# Proteins co-purifying with FLAG-tagged NLRP1 versus a GFP-FLAG control in human HEK293T cells

NLRP1 is an innate immune sensor that, when activated, assembles an inflammasome that drives caspase-1 activation and pyroptotic cell death. To find proteins that bind it, full-length human NLRP1 carrying a FLAG tag was overexpressed in HEK293T cells and purified from lysates with anti-FLAG affinity resin. The result was compared with an identical purification from cells expressing a FLAG-tagged GFP, which captures proteins that stick to the resin or tag rather than to NLRP1.

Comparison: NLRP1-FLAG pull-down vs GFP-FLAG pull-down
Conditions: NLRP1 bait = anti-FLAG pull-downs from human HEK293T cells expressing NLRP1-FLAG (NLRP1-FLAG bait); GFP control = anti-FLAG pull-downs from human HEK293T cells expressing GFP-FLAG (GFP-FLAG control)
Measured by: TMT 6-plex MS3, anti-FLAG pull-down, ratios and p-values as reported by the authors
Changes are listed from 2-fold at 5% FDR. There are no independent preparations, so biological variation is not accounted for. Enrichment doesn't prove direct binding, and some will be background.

Of 1238 proteins tested, 17 were enriched.

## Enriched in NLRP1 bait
NLRP1 (NACHT, LRR and PYD domains-containing protein 1) [Q9C000]; 9-fold
TXN (Thioredoxin) [H9ZYJ2]; 6.2-fold
DNAJA1 (DnaJ homolog subfamily A member 1) [P31689]; 5.5-fold
TUBA4A (Tubulin alpha-4A chain) [P68366]; 5-fold
TUBB4A (Tubulin beta-4A chain) [P04350]; 4.4-fold
TUBA1C (Tubulin alpha chain) [F5H5D3]; 4.4-fold
TUBB4B (Tubulin beta-4B chain) [P68371]; 4-fold
TUBB (Tubulin beta chain) [P07437]; 4-fold
B3KM36 (cDNA FLJ10153 fis, clone HEMBA1003417, highly similar to BAG family molecular chaperone regulator 2); 3.9-fold
CUL7 (Cullin-7) [Q14999]; 3.4-fold
TUBB2A (Tubulin beta-2A chain) [Q13885]; 3.4-fold
CAD (Multifunctional protein CAD) [P27708]; 3-fold
UGGT1 (UDP-glucose:glycoprotein glucosyltransferase 1) [Q9NYU2]; 2.5-fold
PELO (Protein pelota homolog) [Q9BRX2]; 2.5-fold
ARL1 (ADP-ribosylation factor-like protein 1) [P40616]; 2.3-fold
RUVBL1 (RuvB-like helicase) [B5BUB1]; 2.3-fold
SCO2 (Protein SCO2 homolog, mitochondrial) [O43819]; 2-fold

Thioredoxin-1 is one of the most strongly co-purified proteins, alongside the chaperone DNAJA1; cullin-7 is also enriched, more modestly. Several alpha- and beta-tubulins are also enriched; tubulins often bind non-specifically in pull-downs, so their enrichment should be read with care. Because NLRP1 was overexpressed in a kidney-derived line that does not normally rely on it, some partners may reflect excess bait rather than physiological complexes. The duplicates for each condition are technical replicates, not independent biological experiments, so they understate biological variability.